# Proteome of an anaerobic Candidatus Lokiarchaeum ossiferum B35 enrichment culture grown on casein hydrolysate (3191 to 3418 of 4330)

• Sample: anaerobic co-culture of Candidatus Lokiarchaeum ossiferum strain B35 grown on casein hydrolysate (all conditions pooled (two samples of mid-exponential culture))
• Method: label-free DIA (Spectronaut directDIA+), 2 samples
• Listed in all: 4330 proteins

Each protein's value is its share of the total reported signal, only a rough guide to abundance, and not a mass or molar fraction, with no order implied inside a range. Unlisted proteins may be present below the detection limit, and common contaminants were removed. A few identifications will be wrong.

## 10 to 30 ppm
gene	protein_name
BGHNGLKD00314	Phosphopantetheine adenylyltransferase
BGHNGLKD00750	Peptidyl-tRNA hydrolase
BGHNGLKD00768	hypothetical protein
BGHNGLKD01450	Cobalamin biosynthesis protein CobD
BGHNGLKD02045	hypothetical protein
BGHNGLKD02305	CRP-like cAMP-activated global transcriptional regulator
BGHNGLKD02769	Flagellar L-ring protein
DGCBBPAI00097	hypothetical protein
DGCBBPAI00100	Elongation factor G
DGCBBPAI00102	hypothetical protein
DGCBBPAI00113	hypothetical protein
DGCBBPAI00218	putative AAA domain-containing protein
DGCBBPAI00307	Lipid A biosynthesis lauroyltransferase
DGCBBPAI00450	Intermembrane transport protein PqiB
DGCBBPAI00480	Nicotinate dehydrogenase FAD-subunit
DGCBBPAI00494	hypothetical protein
DGCBBPAI00496	hypothetical protein
DGCBBPAI00585	Periplasmic serine endoprotease DegP
DGCBBPAI00658	hypothetical protein
DGCBBPAI00711	hypothetical protein
DGCBBPAI00716	Peptidoglycan-associated lipoprotein
DGCBBPAI00809	hypothetical protein
DGCBBPAI00832	Sporulation initiation inhibitor protein Soj
DGCBBPAI00887	hypothetical protein
DGCBBPAI00924	hypothetical protein
DGCBBPAI00956	Cell division coordinator CpoB
DGCBBPAI00970	hypothetical protein
DGCBBPAI00975	D-aminoacyl-tRNA deacylase
DGCBBPAI01008	hypothetical protein
DGCBBPAI01055	Peptide methionine sulfoxide reductase MsrB
DGCBBPAI01130	tRNA-specific adenosine deaminase
DGCBBPAI01134	tRNA dimethylallyltransferase
DGCBBPAI01376	ABC transporter ATP-binding protein ModF
DGCBBPAI01413	Pantothenate synthetase
DGCBBPAI01521	Putative transport protein
DGCBBPAI01559	DNA repair protein RecN
DGCBBPAI01561	Tetraacyldisaccharide 4'-kinase
DGCBBPAI01582	UDP-N-acetylglucosamine--N-acetylmuramyl-(pentapeptide) pyrophosphoryl-undecaprenol N-acetylglucosamine transferase
DGCBBPAI01628	Tryptophan decarboxylase
DGCBBPAI01632	hypothetical protein
DGCBBPAI01675	Glycerophosphodiester phosphodiesterase
DGCBBPAI01813	hypothetical protein
DGCBBPAI01816	hypothetical protein
DGCBBPAI01823	Lipoyl synthase
DGCBBPAI01840	Cell shape-determining protein MreC
DGCBBPAI02006	hypothetical protein
DGCBBPAI02144	hypothetical protein
DGCBBPAI02187	hypothetical protein
DGCBBPAI02266	hypothetical protein
DGCBBPAI02338	hypothetical protein
DGCBBPAI02387	Imidazole glycerol phosphate synthase subunit HisH
DGCBBPAI02393	UDP-N-acetyl-alpha-D-glucosamine C6 dehydratase
DGCBBPAI02421	hypothetical protein
DGCBBPAI02446	hypothetical protein
DGCBBPAI02483	hypothetical protein
DGCBBPAI02492	Undecaprenyl phosphate-alpha-4-amino-4-deoxy-L-arabinose arabinosyl transferase
DGCBBPAI02493	hypothetical protein
DGCBBPAI02632	hypothetical protein
DGCBBPAI02675	NADH oxidase
DGCBBPAI02715	hypothetical protein
DGCBBPAI02742	hypothetical protein
DGCBBPAI02807	Hemolysin secretion protein D, chromosomal
DGCBBPAI02820	Anthranilate synthase component 1
DGCBBPAI02830	Heptaprenyl diphosphate synthase component 2
DGCBBPAI02850	D-ribose pyranase
DGCBBPAI02960	Adaptive-response sensory-kinase SasA
DGCBBPAI03044	Bacteriohemerythrin
DGCBBPAI03058	hypothetical protein
DGCBBPAI03087	putative chaperone CsaA
DGCBBPAI03131	hypothetical protein
DGCBBPAI03290	hypothetical protein
GNAMCCOK00072	Glutamate-1-semialdehyde 2,1-aminomutase
GNAMCCOK00117	hypothetical protein
GNAMCCOK00135	putative deoxyhypusine synthase
GNAMCCOK00138	hypothetical protein
GNAMCCOK00152	hypothetical protein
GNAMCCOK00161	hypothetical protein
GNAMCCOK00190	F420-non-reducing hydrogenase iron-sulfur subunit D
GNAMCCOK00228	Cell division coordinator CpoB
GNAMCCOK00304	hypothetical protein
GNAMCCOK00339	hypothetical protein
GNAMCCOK00358	hypothetical protein
GNAMCCOK00369	hypothetical protein
GNAMCCOK00383	Deoxyguanosinetriphosphate triphosphohydrolase-like protein
GNAMCCOK00392	hypothetical protein
GNAMCCOK00416	hypothetical protein
GNAMCCOK00453	3D-(3,5/4)-trihydroxycyclohexane-1,2-dione hydrolase
GNAMCCOK00492	hypothetical protein
GNAMCCOK00505	hypothetical protein
GNAMCCOK00508	hypothetical protein
GNAMCCOK00518	hypothetical protein
GNAMCCOK00537	Peroxyureidoacrylate/ureidoacrylate amidohydrolase RutB
GNAMCCOK00555	Trehalose/maltose import ATP-binding protein MalK
GNAMCCOK00566	putative ABC transporter ATP-binding protein
GNAMCCOK00637	hypothetical protein
GNAMCCOK00642	hypothetical protein
GNAMCCOK00655	hypothetical protein
GNAMCCOK00678	hypothetical protein
GNAMCCOK00756	hypothetical protein
GNAMCCOK00762	hypothetical protein
GNAMCCOK00765	hypothetical protein
GNAMCCOK00946	lipid kinase YegS
GNAMCCOK00968	hypothetical protein
GNAMCCOK01017	Arsenate reductase
GNAMCCOK01024	Multidrug resistance protein MdtG
GNAMCCOK01027	Adaptive-response sensory-kinase SasA
GNAMCCOK01074	hypothetical protein
GNAMCCOK01135	hypothetical protein
GNAMCCOK01137	hypothetical protein
GNAMCCOK01183	hypothetical protein
GNAMCCOK01205	hypothetical protein
GNAMCCOK01254	hypothetical protein
GNAMCCOK01256	2-succinyl-6-hydroxy-2,4-cyclohexadiene-1-carboxylate synthase
GNAMCCOK01264	hypothetical protein
GNAMCCOK01333	hypothetical protein
GNAMCCOK01390	hypothetical protein
GNAMCCOK01411	hypothetical protein
GNAMCCOK01418	hypothetical protein
GNAMCCOK01429	hypothetical protein
GNAMCCOK01448	hypothetical protein
GNAMCCOK01455	Isopropylmalate/citramalate isomerase small subunit
GNAMCCOK01573	hypothetical protein
GNAMCCOK01584	30S ribosomal protein S12
GNAMCCOK01637	2-methoxy-6-polyprenyl-1,4-benzoquinol methylase, mitochondrial
GNAMCCOK01666	hypothetical protein
GNAMCCOK01674	Coenzyme A disulfide reductase
GNAMCCOK01739	hypothetical protein
GNAMCCOK01867	hypothetical protein
GNAMCCOK01876	hypothetical protein
GNAMCCOK01995	Homoserine O-acetyltransferase
GNAMCCOK02024	putative HTH-type transcriptional regulator
GNAMCCOK02036	hypothetical protein
GNAMCCOK02041	hypothetical protein
GNAMCCOK02079	hypothetical protein
GNAMCCOK02166	hypothetical protein
GNAMCCOK02169	hypothetical protein
GNAMCCOK02201	hypothetical protein
GNAMCCOK02281	Vitamin B12 import ATP-binding protein BtuD
GNAMCCOK02322	hypothetical protein
GNAMCCOK02330	hypothetical protein
GNAMCCOK02427	hypothetical protein
GNAMCCOK02445	hypothetical protein
GNAMCCOK02454	Choline trimethylamine-lyase
GNAMCCOK02475	Chromosome partition protein Smc
GNAMCCOK02491	Iron-sulfur flavoprotein
GNAMCCOK02510	hypothetical protein
GNAMCCOK02518	hypothetical protein
GNAMCCOK02528	hypothetical protein
GNAMCCOK02536	hypothetical protein
GNAMCCOK02549	hypothetical protein
GNAMCCOK02583	hypothetical protein
GNAMCCOK02590	hypothetical protein
GNAMCCOK02607	Potassium-transporting ATPase ATP-binding subunit
GNAMCCOK02616	putative HTH-type transcriptional regulator
GNAMCCOK02658	hypothetical protein
GNAMCCOK02732	hypothetical protein
GNAMCCOK02735	tRNA-2-methylthio-N(6)-dimethylallyladenosine synthase
GNAMCCOK02807	hypothetical protein
GNAMCCOK02826	Putative adenylate kinase
GNAMCCOK02861	hypothetical protein
GNAMCCOK02864	Threonylcarbamoyl-AMP synthase
GNAMCCOK02870	hypothetical protein
GNAMCCOK02885	hypothetical protein
GNAMCCOK02915	Inositol 2-dehydrogenase/D-chiro-inositol 3-dehydrogenase
GNAMCCOK02932	hypothetical protein
GNAMCCOK03064	Inositol 2-dehydrogenase/D-chiro-inositol 3-dehydrogenase
GNAMCCOK03068	hypothetical protein
GNAMCCOK03070	3D-(3,5/4)-trihydroxycyclohexane-1,2-dione hydrolase
GNAMCCOK03153	hypothetical protein
GNAMCCOK03198	hypothetical protein
GNAMCCOK03276	hypothetical protein
GNAMCCOK03285	hypothetical protein
GNAMCCOK03299	hypothetical protein
GNAMCCOK03365	hypothetical protein
GNAMCCOK03383	hypothetical protein
GNAMCCOK03387	hypothetical protein
GNAMCCOK03416	hypothetical protein
GNAMCCOK03418	hypothetical protein
GNAMCCOK03460	NADH pyrophosphatase
GNAMCCOK03500	hypothetical protein
GNAMCCOK03567	hypothetical protein
GNAMCCOK03595	hypothetical protein
GNAMCCOK03643	hypothetical protein
GNAMCCOK03664	hypothetical protein
GNAMCCOK03678	hypothetical protein
GNAMCCOK03707	hypothetical protein
GNAMCCOK03731	hypothetical protein
GNAMCCOK03750	hypothetical protein
GNAMCCOK03769	L-aspartate oxidase
GNAMCCOK03797	hypothetical protein
GNAMCCOK03850	hypothetical protein
GNAMCCOK03860	hypothetical protein
GNAMCCOK03934	hypothetical protein
GNAMCCOK03955	hypothetical protein
GNAMCCOK03964	hypothetical protein
GNAMCCOK03965	hypothetical protein
GNAMCCOK03984	hypothetical protein
GNAMCCOK04011	Bifunctional F420 biosynthesis protein FbiB
GNAMCCOK04071	hypothetical protein
GNAMCCOK04091	hypothetical protein
GNAMCCOK04112	putative ABC transporter ATP-binding protein
GNAMCCOK04191	hypothetical protein
GNAMCCOK04261	hypothetical protein
GNAMCCOK04263	Dihydroneopterin aldolase
GNAMCCOK04361	hypothetical protein
GNAMCCOK04387	GTP 3',8-cyclase
GNAMCCOK04395	hypothetical protein
GNAMCCOK04418	hypothetical protein
GNAMCCOK04446	2-methoxy-6-polyprenyl-1,4-benzoquinol methylase, mitochondrial
GNAMCCOK04449	hypothetical protein
GNAMCCOK04471	hypothetical protein
GNAMCCOK04512	hypothetical protein
GNAMCCOK04531	hypothetical protein
GNAMCCOK04564	50S ribosomal protein L35Ae
GNAMCCOK04598	hypothetical protein
GNAMCCOK04610	2-succinyl-6-hydroxy-2,4-cyclohexadiene-1-carboxylate synthase
GNAMCCOK04638	hypothetical protein
GNAMCCOK04668	DNA repair protein NreA
GNAMCCOK04763	hypothetical protein
GNAMCCOK04780	hypothetical protein
GNAMCCOK04881	hypothetical protein
GNAMCCOK04904	hypothetical protein
GNAMCCOK04919	hypothetical protein
GNAMCCOK04922	hypothetical protein
GNAMCCOK04983	hypothetical protein
GNAMCCOK05063	hypothetical protein
GNAMCCOK05089	hypothetical protein
GNAMCCOK05117	hypothetical protein